== TG 18:1_42:8 ==

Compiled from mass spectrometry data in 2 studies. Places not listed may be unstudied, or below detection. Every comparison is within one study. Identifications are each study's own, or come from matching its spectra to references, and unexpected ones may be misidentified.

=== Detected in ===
* liver (Mus musculus): 1 study
* liver tumor (Mus musculus): 1 study

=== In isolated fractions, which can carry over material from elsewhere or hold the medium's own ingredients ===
* SH-SY5Y cells, endolysosomes (Homo sapiens): 1 study

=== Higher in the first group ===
* high fat diet vs control diet, both PBS injected, in liver of adult male C57BL/6N mice: 5× (n=4)